== F18L15.150 in Arabidopsis thaliana ==

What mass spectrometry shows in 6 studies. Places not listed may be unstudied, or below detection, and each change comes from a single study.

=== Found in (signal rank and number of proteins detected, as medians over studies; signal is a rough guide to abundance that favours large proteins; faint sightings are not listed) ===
leaf trichomes: no. 12 of 940 (1 study)
mature pollen: no. 1300 of 3700 (1 study)

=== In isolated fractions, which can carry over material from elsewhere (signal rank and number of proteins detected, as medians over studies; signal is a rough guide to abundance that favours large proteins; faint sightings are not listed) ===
cell suspension culture, soluble fraction: no. 810 of 6000 (1 study)
seed, polysomes: no. 1800 of 6400 (1 study)

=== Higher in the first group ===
rosette leaves of hydroponically grown Arabidopsis thaliana Col-0 plants; iron deficiency vs control: 1.5× (n=4)
rosette leaves of hydroponically grown Arabidopsis thaliana Col-0 plants; simultaneous copper and iron deficiency vs control: 1.8× (n=4)

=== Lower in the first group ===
rof1 rof2 double mutant Arabidopsis thaliana seedlings vs wild-type Arabidopsis thaliana seedlings; rof1 rof2 double mutant vs wild type, both at 22 °C: quantified only in WT control (n=3)